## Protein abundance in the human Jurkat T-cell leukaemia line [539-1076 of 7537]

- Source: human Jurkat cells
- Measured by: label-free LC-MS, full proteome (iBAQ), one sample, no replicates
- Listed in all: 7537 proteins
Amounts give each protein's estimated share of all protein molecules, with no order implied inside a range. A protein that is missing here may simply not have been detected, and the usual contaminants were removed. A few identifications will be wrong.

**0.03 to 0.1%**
gene name	protein name
ABCE1	ATP-binding cassette sub-family E member 1
ACSF3	Malonate--CoA ligase ACSF3, mitochondrial
ACTR1A	Alpha-centractin
AP2B1	AP-2 complex subunit beta
APEH	Acylamino-acid-releasing enzyme
APEX1	DNA repair nuclease/redox regulator APEX1
ARPC2	Actin-related protein 2/3 complex subunit 2
ASS1	Argininosuccinate synthase
BLVRA	Biliverdin reductase A
BSG	Basigin
CAPRIN1	Caprin-1
CARHSP1	Calcium-regulated heat-stable protein 1
CDC42	Cell division control protein 42 homolog
COPB2	Coatomer subunit beta'
COPS8	COP9 signalosome complex subunit 8
COTL1	Coactosin-like protein
CPSF7	Cleavage and polyadenylation specificity factor subunit 7
CSNK2B	Casein kinase II subunit beta
CTPS1	CTP synthase 1
CUTA	Protein CutA
DBNL	Drebrin-like protein
DCK	Deoxycytidine kinase
DDX6	Probable ATP-dependent RNA helicase DDX6
DNAJB1	DnaJ homolog subfamily B member 1
DPP3	Dipeptidyl peptidase 3
EFHD2	EF-hand domain-containing protein D2
EIF1AX	Eukaryotic translation initiation factor 1A, X-chromosomal
EIF2B1	Translation initiation factor eIF2B subunit alpha
EIF3B	Eukaryotic translation initiation factor 3 subunit B
EIF3I	Eukaryotic translation initiation factor 3 subunit I
EIF6	Eukaryotic translation initiation factor 6
FLNB	Filamin-B
GLRX	Glutaredoxin-1
GMPS	GMP synthase [glutamine-hydrolyzing]
GOT1	Aspartate aminotransferase, cytoplasmic
GRB2	Growth factor receptor-bound protein 2
HDAC1	Histone deacetylase 1
HNRNPUL1	Heterogeneous nuclear ribonucleoprotein U-like protein 1
IQGAP1	Ras GTPase-activating-like protein IQGAP1
LANCL1	Glutathione S-transferase LANCL1
LAP3	Cytosol aminopeptidase
LGALS9	Galectin-9
LRPPRC	Leucine-rich PPR motif-containing protein, mitochondrial
MAT2A	S-adenosylmethionine synthase isoform type-2
ME2	NAD-dependent malic enzyme, mitochondrial
MPDU1	Mannose-P-dolichol utilization defect 1 protein
MYO1G	Unconventional myosin-Ig
NAA50	N-alpha-acetyltransferase 50
NARS1	Asparagine--tRNA ligase, cytoplasmic
NIPSNAP1	Protein NipSnap homolog 1
NMT1	Glycylpeptide N-tetradecanoyltransferase 1
NPEPPS	Puromycin-sensitive aminopeptidase
NUDT21	Cleavage and polyadenylation specificity factor subunit 5
NUP50	Nuclear pore complex protein Nup50
OXCT1	Succinyl-CoA:3-ketoacid coenzyme A transferase 1, mitochondrial
PHF5A	PHD finger-like domain-containing protein 5A
PPIF	Peptidyl-prolyl cis-trans isomerase F, mitochondrial
PSMA2	Proteasome subunit alpha type-2
PSMB9	Proteasome subunit beta type-9
PSMC1	26S proteasome regulatory subunit 4
PSMC4	26S proteasome regulatory subunit 6B
PSMD7	26S proteasome non-ATPase regulatory subunit 7
PSME3	Proteasome activator complex subunit 3
PSPC1	Paraspeckle component 1
PTPRCAP	Protein tyrosine phosphatase receptor type C-associated protein
PYCR2	Pyrroline-5-carboxylate reductase 2
RAB14	Ras-related protein Rab-14
RAB8A	Ras-related protein Rab-8A
RALY	RNA-binding protein Raly
RARS1	Arginine--tRNA ligase, cytoplasmic
RBMX	RNA-binding motif protein, X chromosome
RBX1	E3 ubiquitin-protein ligase RBX1
RNASEH2A	Ribonuclease H2 subunit A
RNASEH2B	Ribonuclease H2 subunit B
RPN2	Dolichyl-diphosphooligosaccharide--protein glycosyltransferase subunit 2
RPS27L	Ribosomal protein eS27-like
RPS29	Small ribosomal subunit protein uS14
SCP2	Sterol carrier protein 2
SEC61B	Protein transport protein Sec61 subunit beta
SF3A3	Splicing factor 3A subunit 3
SF3B1	Splicing factor 3B subunit 1
SNU13	NHP2-like protein 1
SNX3	Sorting nexin-3
SPTAN1	Spectrin alpha chain, non-erythrocytic 1
SPTBN1	Spectrin beta chain, non-erythrocytic 1
SRP9	Signal recognition particle 9 kDa protein
SSRP1	FACT complex subunit SSRP1
SUGT1	Protein SGT1 homolog
THYN1	Thymocyte nuclear protein 1
TIMM9	Mitochondrial import inner membrane translocase subunit Tim9
TMED10	Transmembrane emp24 domain-containing protein 10
TMEM33	Transmembrane protein 33
TPD52L2	Tumor protein D54
UBE2D3/UBE2D2	Ubiquitin-conjugating enzyme E2 D3
UBQLN1	Ubiquilin-1
VARS1	Valine--tRNA ligase
VIM	Vimentin
XPO1	Exportin-1

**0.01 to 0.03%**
gene	description
ABHD14B	Putative protein-lysine deacylase ABHD14B
ACAA1	3-ketoacyl-CoA thiolase, peroxisomal
ACAT2	Acetyl-CoA acetyltransferase, cytosolic
ACTN1	Alpha-actinin-1
ADI1	Acireductone dioxygenase
ADSL	Adenylosuccinate lyase
ADSS2	Adenylosuccinate synthetase isozyme 2
AGFG1	Arf-GAP domain and FG repeat-containing protein 1
AHCYL1	S-adenosylhomocysteine hydrolase-like protein 1
AIFM1	Apoptosis-inducing factor 1, mitochondrial
AIMP1	Aminoacyl tRNA synthase complex-interacting multifunctional protein 1
AIP	AH receptor-interacting protein
ALDH18A1	Delta-1-pyrroline-5-carboxylate synthase
ALDH9A1	4-trimethylaminobutyraldehyde dehydrogenase
ANXA5	Annexin A5
ANXA7	Annexin A7
AP2A1	AP-2 complex subunit alpha-1
AP2M1	AP-2 complex subunit mu
AP2S1	AP-2 complex subunit sigma
APBB1IP	Amyloid beta A4 precursor protein-binding family B member 1-interacting protein
APMAP	Adipocyte plasma membrane-associated protein
ARCN1	Coatomer subunit delta
ARHGAP15	Rho GTPase-activating protein 15
ARHGEF1	Rho guanine nucleotide exchange factor 1
ARL6IP5	PRA1 family protein 3
ASF1B	Histone chaperone ASF1B
ASNS	Asparagine synthetase [glutamine-hydrolyzing]
ATAD3A	ATPase family AAA domain-containing protein 3A
ATOX1	Copper transport protein ATOX1
ATP1B3	Sodium/potassium-transporting ATPase subunit beta-3
ATP2A2	Sarcoplasmic/endoplasmic reticulum calcium ATPase 2
ATP5MF	ATP synthase F(0) complex subunit f, mitochondrial
ATP5PD	ATP synthase peripheral stalk subunit d, mitochondrial
ATP6V1A	V-type proton ATPase catalytic subunit A
ATP6V1B2	V-type proton ATPase subunit B, brain isoform
ATP6V1D	V-type proton ATPase subunit D
ATP6V1E1	V-type proton ATPase subunit E 1
ATP6V1G1	V-type proton ATPase subunit G 1
ATXN10	Ataxin-10
ATXN2L	Ataxin-2-like protein
BACC1	BPTF-associated chromatin complex component 1
BAG6	Large proline-rich protein BAG6
BDH2	Dehydrogenase/reductase SDR family member 6
BLMH	Bleomycin hydrolase
BPNT1	3'(2'),5'-bisphosphate nucleotidase 1
BZW1	eIF5-mimic protein 2
BZW2	eIF5-mimic protein 1
CAD	Multifunctional protein CAD
CANX	Calnexin
CAT	Catalase
CCAR2	Cell cycle and apoptosis regulator protein 2
CCDC124	Coiled-coil domain-containing protein 124
CD2BP2	CD2 antigen cytoplasmic tail-binding protein 2
CD3D	T-cell surface glycoprotein CD3 delta chain
CD3E	T-cell surface glycoprotein CD3 epsilon chain
CD7	T-cell antigen CD7
CD81	CD81 antigen
CDC37	Hsp90 co-chaperone Cdc37
CDK5	Cyclin-dependent kinase 5
CDK6	Cyclin-dependent kinase 6
CDV3	Protein CDV3 homolog
CFDP1	Craniofacial development protein 1
CHCHD2/CHCHD2P9	Coiled-coil-helix-coiled-coil-helix domain-containing protein 2
CHMP1A	Charged multivesicular body protein 1a
CHMP4B	Charged multivesicular body protein 4b
CHMP5	Charged multivesicular body protein 5
CHORDC1	Cysteine and histidine-rich domain-containing protein 1
CHRAC1	Chromatin accessibility complex protein 1
CHTOP	Chromatin target of PRMT1 protein
CKAP5	Cytoskeleton-associated protein 5
CLTB	Clathrin light chain B
CMC1	COX assembly mitochondrial protein homolog
CMPK1	UMP-CMP kinase
COPB1	Coatomer subunit beta
COPS2	COP9 signalosome complex subunit 2
COPS4	COP9 signalosome complex subunit 4
COPS5	COP9 signalosome complex subunit 5
COPS6	COP9 signalosome complex subunit 6
COPS7B	COP9 signalosome complex subunit 7b
COPZ1	Coatomer subunit zeta-1
CORO1C	Coronin-1C
COX4I1	Cytochrome c oxidase subunit 4 isoform 1, mitochondrial
COX5A	Cytochrome c oxidase subunit 5A, mitochondrial
COX6C	Cytochrome c oxidase subunit 6C
CRYZ	Quinone oxidoreductase
CSDE1	Cold shock domain-containing protein E1
CSK	Tyrosine-protein kinase CSK
CSNK2A1	Casein kinase II subunit alpha
CSTF2	Cleavage stimulation factor subunit 2
CTBP1	C-terminal-binding protein 1
CWC15	Spliceosome-associated protein CWC15 homolog
CYBA	Cytochrome b-245 light chain
DAZAP1	DAZ-associated protein 1
DCPS	m7GpppX diphosphatase
DCTN2	Dynactin subunit 2
DCTN3	Dynactin subunit 3
DDOST	Dolichyl-diphosphooligosaccharide--protein glycosyltransferase 48 kDa subunit
DDX3X	ATP-dependent RNA helicase DDX3X
DDX46	Probable ATP-dependent RNA helicase DDX46
DHCR7	7-dehydrocholesterol reductase
DHPS	Deoxyhypusine synthase
DIABLO	Diablo IAP-binding mitochondrial protein
DLAT	Dihydrolipoyllysine-residue acetyltransferase component of pyruvate dehydrogenase complex, mitochondrial
DLST	Dihydrolipoyllysine-residue succinyltransferase component of 2-oxoglutarate dehydrogenase complex, mitochondrial
DNAJA2	DnaJ homolog subfamily A member 2
DNAJC7	DnaJ homolog subfamily C member 7
DNM2	Dynamin-2
DNPH1	5-hydroxymethyl-dUMP N-hydrolase
DOCK2	Dedicator of cytokinesis protein 2
DPY30	Protein dpy-30 homolog
DTYMK	Thymidylate kinase
DYNC1H1	Cytoplasmic dynein 1 heavy chain 1
DYNC1LI1	Cytoplasmic dynein 1 light intermediate chain 1
DYNLL1	Dynein light chain 1, cytoplasmic
DYNLL2	Dynein light chain 2, cytoplasmic
ECHS1	Enoyl-CoA hydratase, mitochondrial
EDC4	Enhancer of mRNA-decapping protein 4
EFTUD2	116 kDa U5 small nuclear ribonucleoprotein component
EHD1	EH domain-containing protein 1
EIF1	Eukaryotic translation initiation factor 1
EIF2A	Eukaryotic translation initiation factor 2A
EIF2S2	Eukaryotic translation initiation factor 2 subunit 2
EIF3E	Eukaryotic translation initiation factor 3 subunit E
EIF3H	Eukaryotic translation initiation factor 3 subunit H
EIF3J	Eukaryotic translation initiation factor 3 subunit J
EIF4E	Eukaryotic translation initiation factor 4E
EIF4G1	Eukaryotic translation initiation factor 4 gamma 1
EIF4H	Eukaryotic translation initiation factor 4H
EIF5B	Eukaryotic translation initiation factor 5B
ELMO1	Engulfment and cell motility protein 1
ELOB	Elongin-B
ELOC	Elongin-C
EMD	Emerin
ENY2	Transcription and mRNA export factor ENY2
ERAP1	Endoplasmic reticulum aminopeptidase 1
ERO1A	ERO1-like protein alpha
ESYT2	Extended synaptotagmin-2
ETF1	Eukaryotic peptide chain release factor subunit 1
EWSR1	RNA-binding protein EWS
EXOSC6	Exosome complex component MTR3
FAF1	FAS-associated factor 1
FAHD2A	Oxaloacetate tautomerase FAHD2A, mitochondrial
FAM136A	Protein FAM136A
FARSB	Phenylalanine--tRNA ligase beta subunit
FASN	Fatty acid synthase
FERMT3	Fermitin family homolog 3
FIS1	Mitochondrial fission 1 protein
FMC1	Protein FMC1 homolog
FNBP1	Formin-binding protein 1
G3BP1	Ras GTPase-activating protein-binding protein 1
GABARAPL2	Gamma-aminobutyric acid receptor-associated protein-like 2
GDI1	Rab GDP dissociation inhibitor alpha
GET3	ATPase GET3
GLIPR2	Golgi-associated plant pathogenesis-related protein 1
GLRX3	Glutaredoxin-3
GLUD1	Glutamate dehydrogenase 1, mitochondrial
GLUL	Glutamine synthetase
GNG2	Guanine nucleotide-binding protein G(I)/G(S)/G(O) subunit gamma-2
GNL1	Guanine nucleotide-binding protein-like 1
GNPDA1	Glucosamine-6-phosphate deaminase 1
GOLT1B	Vesicle transport protein GOT1B
GPS1	COP9 signalosome complex subunit 1
GPX4	Phospholipid hydroperoxide glutathione peroxidase GPX4
GRAP2	GRB2-related adapter protein 2
GRHPR	Glyoxylate reductase/hydroxypyruvate reductase
GRK2	Beta-adrenergic receptor kinase 1
GSK3B	Glycogen synthase kinase-3 beta
GSPT1	Eukaryotic peptide chain release factor GTP-binding subunit ERF3A
GSS	Glutathione synthetase
GSTK1	Glutathione S-transferase kappa 1
GTF2I	General transcription factor II-I
H1-0	Histone H1.0
H1-3	Histone H1.3
H2BC21/H2BC11	Histone H2B type 2-E
HADHB	Trifunctional enzyme subunit beta, mitochondrial
HAGH	Hydroxyacylglutathione hydrolase, mitochondrial
HARS1	Histidine--tRNA ligase, cytoplasmic
HCFC1	Host cell factor 1
HDDC2	5'-deoxynucleotidase HDDC2
HDGF	Hepatoma-derived growth factor
HDHD5	Haloacid dehalogenase-like hydrolase domain-containing 5
HIBADH	3-hydroxyisobutyrate dehydrogenase, mitochondrial
HINT2	Adenosine 5'-monophosphoramidase HINT2
HNRNPA3	Heterogeneous nuclear ribonucleoprotein A3
HNRNPH3	Heterogeneous nuclear ribonucleoprotein H3
HP1BP3	Heterochromatin protein 1-binding protein 3
HPRT1	Hypoxanthine-guanine phosphoribosyltransferase
HSD17B4	Peroxisomal multifunctional enzyme type 2
HSPB1	Heat shock protein beta-1
HSPH1	Heat shock protein 105 kDa
HTATIP2	Protein HTATIP2
HYOU1	Hypoxia up-regulated protein 1
IDH1	Isocitrate dehydrogenase [NADP] cytoplasmic
IDH3A	Isocitrate dehydrogenase [NAD] subunit alpha, mitochondrial
IGF2BP1	Insulin-like growth factor 2 mRNA-binding protein 1
IMPA1	Inositol monophosphatase 1
IPO5	Importin-5
IPO7	Importin-7
ISOC1	Isochorismatase domain-containing protein 1
IST1	IST1 homolog
ISY1	Pre-mRNA-splicing factor ISY1 homolog
ITGB1	Integrin beta-1
ITPA	Inosine triphosphate pyrophosphatase
KCNAB2	Voltage-gated potassium channel subunit beta-2
KIF5B	Kinesin-1 heavy chain
KPNA2	Importin subunit alpha-1
KRT19	Keratin, type I cytoskeletal 19
KRT8	Keratin, type II cytoskeletal 8
LAMP1	Lysosome-associated membrane glycoprotein 1
LCK	Tyrosine-protein kinase Lck
LCP2	Lymphocyte cytosolic protein 2
LIG1	DNA ligase 1
LMAN1	Protein ERGIC-53
LMNB1	Lamin-B1
LONP1	Lon protease homolog, mitochondrial
LPXN	Leupaxin
LRRC47	Leucine-rich repeat-containing protein 47
LSM12	Protein LSM12
LSM2	U6 snRNA-associated Sm-like protein LSm2
LSM4	U6 snRNA-associated Sm-like protein LSm4
LSM7	U6 snRNA-associated Sm-like protein LSm7
LSM8	U6 snRNA-associated Sm-like protein LSm8
LTA4H	Leukotriene A-4 hydrolase
LYAR	Cell growth-regulating nucleolar protein
LYRM7	Complex III assembly factor LYRM7
LZTFL1	Leucine zipper transcription factor-like protein 1
MACROD1	ADP-ribose glycohydrolase MACROD1
MAP2K2	Dual specificity mitogen-activated protein kinase kinase 2
MAPK14	Mitogen-activated protein kinase 14
MARCKSL1	MARCKS-related protein
MAT2B	Methionine adenosyltransferase 2 subunit beta
MBNL1	Muscleblind-like protein 1
MCTS1	Malignant T-cell-amplified sequence 1
MED20	Mediator of RNA polymerase II transcription subunit 20
MESD	LRP chaperone MESD
MGMT	Methylated-DNA--protein-cysteine methyltransferase
MMGT1	ER membrane protein complex subunit 5
MOB1A/MOB1B	MOB kinase activator 1A
MOV10	Helicase MOV-10
MT-ATP8	ATP synthase F(0) complex subunit 8
MTA2	Metastasis-associated protein MTA2
MYDGF	Myeloid-derived growth factor
MYH10	Myosin-10
MYL1	Myosin light chain 1/3, skeletal muscle isoform
NAA10	N-alpha-acetyltransferase 10
NAA15	N-alpha-acetyltransferase 15, NatA auxiliary subunit
NAMPT	Nicotinamide phosphoribosyltransferase
NAP1L1	Nucleosome assembly protein 1-like 1
NAPA	Alpha-soluble NSF attachment protein
NAXE	NAD(P)H-hydrate epimerase
NEK7	Serine/threonine-protein kinase Nek7
NIT2	Omega-amidase NIT2
NOP10	H/ACA ribonucleoprotein complex subunit 3
NOP2	28S rRNA (cytosine(4447)-C(5))-methyltransferase
NQO1	NAD(P)H dehydrogenase [quinone] 1
NSFL1C	NSFL1 cofactor p47
NSUN2	RNA cytosine C(5)-methyltransferase NSUN2
NUP210	Nuclear pore membrane glycoprotein 210
OARD1	ADP-ribose glycohydrolase OARD1
OSGEP	tRNA N6-adenosine threonylcarbamoyltransferase
OXSR1	Serine/threonine-protein kinase OSR1
PACSIN2	Protein kinase C and casein kinase substrate in neurons protein 2
PAFAH1B1	Platelet-activating factor acetylhydrolase IB subunit beta
PAFAH1B2	Platelet-activating factor acetylhydrolase IB subunit alpha2
PAFAH1B3	Platelet-activating factor acetylhydrolase IB subunit alpha1
PCMT1	Protein-L-isoaspartate(D-aspartate) O-methyltransferase
PDCD10	Programmed cell death protein 10
PDCD4	Programmed cell death protein 4
PDCD6	Programmed cell death protein 6
PDHB	Pyruvate dehydrogenase E1 component subunit beta, mitochondrial
PFAS	Phosphoribosylformylglycinamidine synthase
PFN2	Profilin-2
PGM1	Phosphoglucomutase-1
PGM2	Phosphopentomutase
PGRMC2	Membrane-associated progesterone receptor component 2
PIN4	Peptidyl-prolyl cis-trans isomerase NIMA-interacting 4
PITPNB	Phosphatidylinositol transfer protein beta isoform
PLIN3	Perilipin-3
PLPBP	Pyridoxal phosphate homeostasis protein
PMVK	Phosphomevalonate kinase
PPIH	Peptidyl-prolyl cis-trans isomerase H
PPP1CA	Serine/threonine-protein phosphatase PP1-alpha catalytic subunit
PPP2CA	Serine/threonine-protein phosphatase 2A catalytic subunit alpha isoform
PPP5C	Serine/threonine-protein phosphatase 5
PPT1	Palmitoyl-protein thioesterase 1
PRDX4	Peroxiredoxin-4
PRKACA	cAMP-dependent protein kinase catalytic subunit alpha
PRKDC	DNA-dependent protein kinase catalytic subunit
PRKRA	Interferon-inducible double-stranded RNA-dependent protein kinase activator A
PRMT1	Protein arginine N-methyltransferase 1
PRMT5	Protein arginine N-methyltransferase 5
PRPF8	Pre-mRNA-processing-splicing factor 8
PRPS1	Ribose-phosphate pyrophosphokinase 1
PRRC1	Protein PRRC1
PSIP1	PC4 and SFRS1-interacting protein
PSMB3	Proteasome subunit beta type-3
PSMB8	Proteasome subunit beta type-8
PSMC3	26S proteasome regulatory subunit 6A
PSMC5	26S proteasome regulatory subunit 8
PSMD1	26S proteasome non-ATPase regulatory subunit 1
PSMD11	26S proteasome non-ATPase regulatory subunit 11
PSMD12	26S proteasome non-ATPase regulatory subunit 12
PSMD13	26S proteasome non-ATPase regulatory subunit 13
PSMD2	26S proteasome non-ATPase regulatory subunit 2
PSMD3	26S proteasome non-ATPase regulatory subunit 3
PSMD6	26S proteasome non-ATPase regulatory subunit 6
PSMD8	26S proteasome non-ATPase regulatory subunit 8
PSMG2	Proteasome assembly chaperone 2
PSPH	Phosphoserine phosphatase
PTPA	Serine/threonine-protein phosphatase 2A activator
PTPN11	Tyrosine-protein phosphatase non-receptor type 11
PTPRC	Receptor-type tyrosine-protein phosphatase C
PUF60	Poly(U)-binding-splicing factor PUF60
PYCR1	Pyrroline-5-carboxylate reductase 1, mitochondrial
PYM1	Partner of Y14 and mago
QARS1	Glutamine--tRNA ligase
RAB1B/RAB1C	Ras-related protein Rab-1B
RAB2A	Ras-related protein Rab-2A
RAB39A	Ras-related protein Rab-39A
RAB5B	Ras-related protein Rab-5B
RAE1	mRNA export factor RAE1
RB1	Retinoblastoma-associated protein
RBBP4	Histone-binding protein RBBP4
RBM12	RNA-binding protein 12
RBM39	RNA-binding protein 39
RBM8A	RNA-binding protein 8A
RDH11	Retinol dehydrogenase 11
RER1	Protein RER1
RFC2	Replication factor C subunit 2
RFC3	Replication factor C subunit 3
RFC4	Replication factor C subunit 4
RFC5	Replication factor C subunit 5
RHEB	GTP-binding protein Rheb
RHOC	Rho-related GTP-binding protein RhoC
RHOG	Rho-related GTP-binding protein RhoG
RNASEH2C	Ribonuclease H2 subunit C
RNH1	Ribonuclease inhibitor
RPL9	Large ribosomal subunit protein uL6
RPS28	Small ribosomal subunit protein eS28
RPS5	Small ribosomal subunit protein uS7
RRM2	Ribonucleoside-diphosphate reductase subunit M2
RSL1D1	Ribosomal L1 domain-containing protein 1
RTRAF	RNA transcription, translation and transport factor protein
SACM1L	Phosphatidylinositol-3-phosphatase SAC1
SAR1A	Small COPII coat GTPase SAR1A
SARS1	Serine--tRNA ligase, cytoplasmic
SART1	U4/U6.U5 tri-snRNP-associated protein 1
SCAMP3	Secretory carrier-associated membrane protein 3
SCCPDH	Saccharopine dehydrogenase-like oxidoreductase
SDHA	Succinate dehydrogenase [ubiquinone] flavoprotein subunit, mitochondrial
SDHB	Succinate dehydrogenase [ubiquinone] iron-sulfur subunit, mitochondrial
SEC61A1	Protein transport protein Sec61 subunit alpha isoform 1
SEPTIN1	Septin
SERF2	Small EDRK-rich factor 2
SF1	Splicing factor 1
SF3B2	Splicing factor 3B subunit 2
SFXN1	Sideroflexin-1
SLC25A11	Mitochondrial 2-oxoglutarate/malate carrier protein
SMC2	Structural maintenance of chromosomes protein 2
SMC4	Structural maintenance of chromosomes protein 4
SMS	Spermine synthase
SNRNP40	U5 small nuclear ribonucleoprotein 40 kDa protein
SNRNP70	U1 small nuclear ribonucleoprotein 70 kDa
SNRPF	Small nuclear ribonucleoprotein F
SNRPG/SNRPGP15	Small nuclear ribonucleoprotein G
SNX1	Sorting nexin-1
SNX2	Sorting nexin-2
SPCS2	Signal peptidase complex subunit 2
SPN	Leukosialin
SRM	Spermidine synthase
SRP54	Signal recognition particle subunit SRP54
SRP68	Signal recognition particle subunit SRP68
SRP72	Signal recognition particle subunit SRP72
SRPRB	Signal recognition particle receptor subunit beta
SRRT	Serrate RNA effector molecule homolog
SRSF11	Serine/arginine-rich splicing factor 11
SSR4	Translocon-associated protein subunit delta
STRAP	Serine-threonine kinase receptor-associated protein
STX4	Syntaxin-4
SUCLA2	Succinate--CoA ligase [ADP-forming] subunit beta, mitochondrial
SUCLG1	Succinate--CoA ligase [ADP/GDP-forming] subunit alpha, mitochondrial
SUCLG2	Succinate--CoA ligase [GDP-forming] subunit beta, mitochondrial
SYNGR2	Synaptogyrin-2
SYPL1	Synaptophysin-like protein 1
TBL1XR1	F-box-like/WD repeat-containing protein TBL1XR1
TCERG1	Transcription elongation regulator 1
TECR	Very-long-chain enoyl-CoA reductase
THOP1	Thimet oligopeptidase
THUMPD1	THUMP domain-containing protein 1
TIAL1	Nucleolysin TIAR
TIMM50	Mitochondrial import inner membrane translocase subunit TIM50
TIPRL	TIP41-like protein
TM7SF2	Delta(14)-sterol reductase TM7SF2
TMBIM6	Bax inhibitor 1
TMED4	Transmembrane emp24 domain-containing protein 4
TMED9	Transmembrane emp24 domain-containing protein 9
TMEM230	Transmembrane protein 230
TMOD3	Tropomodulin-3
TMX1	Thioredoxin-related transmembrane protein 1
TNPO1	Transportin-1
TOR1AIP1	Torsin-1A-interacting protein 1
TP53RK	EKC/KEOPS complex subunit TP53RK
TRAP1	Heat shock protein 75 kDa, mitochondrial
TRMT112	Multifunctional methyltransferase subunit TRM112-like protein
TSN	Translin
TSTD1	Thiosulfate:glutathione sulfurtransferase
TTC9C	Tetratricopeptide repeat protein 9C
TXNDC12	Thioredoxin domain-containing protein 12
TXNDC5	Thioredoxin domain-containing protein 5
TXNRD1	Thioredoxin reductase 1, cytoplasmic
TYMS	Thymidylate synthase
U2AF2	Splicing factor U2AF 65 kDa subunit
U2SURP	U2 snRNP-associated SURP motif-containing protein
UBA2	SUMO-activating enzyme subunit 2
UBAP2L	Ubiquitin-associated protein 2-like
UBE2R2	Ubiquitin-conjugating enzyme E2 R2
UBE2V1	Ubiquitin conjugating enzyme E2 V1
UBE2V2	Ubiquitin-conjugating enzyme E2 variant 2
UBFD1	Ubiquitin domain-containing protein UBFD1
UBQLN4	Ubiquilin-4
UCHL1	Ubiquitin carboxyl-terminal hydrolase isozyme L1
UFC1	Ubiquitin-fold modifier-conjugating enzyme 1
UFD1	Ubiquitin recognition factor in ER-associated degradation protein 1
UPF1	Regulator of nonsense transcripts 1
USO1	General vesicular transport factor p115
USP5	Ubiquitin carboxyl-terminal hydrolase 5
VBP1	Prefoldin subunit 3
VDAC1	Non-selective voltage-gated ion channel VDAC1
VDAC2	Non-selective voltage-gated ion channel VDAC2
VPS4A	Vacuolar protein sorting-associated protein 4A
WARS1	Tryptophan--tRNA ligase, cytoplasmic
WBP2	WW domain-binding protein 2
WDR77	Methylosome protein WDR77
XPO7	Exportin-7
XRCC1	DNA repair protein XRCC1
YIPF5	Protein YIPF5
YTHDF2	YTH domain-containing family protein 2
YTHDF3	YTH domain-containing family protein 3
ZAP70	Tyrosine-protein kinase ZAP-70
ZRANB2	Zinc finger Ran-binding domain-containing protein 2